Homo sapiens Homeodomain-interacting protein kinase 4 (HIPK4)

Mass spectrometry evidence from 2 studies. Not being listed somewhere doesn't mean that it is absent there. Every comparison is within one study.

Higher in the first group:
- day 60 vs day 5 of maturation, wild type [human iPSC-derived cardiomyocytes]: quantified only in WT day 60 flat (n=3)
- day 60 vs day 5 of maturation, cTnC D65A mutant [human iPSC-derived cardiomyocytes]: quantified only in D65A day 60 flat (n=3)
- IFN-γ (24 h) vs no IFN-γ, both with PTP4A1 siRNA [human NCI-H1944 lung adenocarcinoma cells]: 2.4x (n=3)
- IFN-γ (48 h) vs no IFN-γ, both with PTP4A1 siRNA [human NCI-H1944 lung adenocarcinoma cells]: 2.7x (n=3)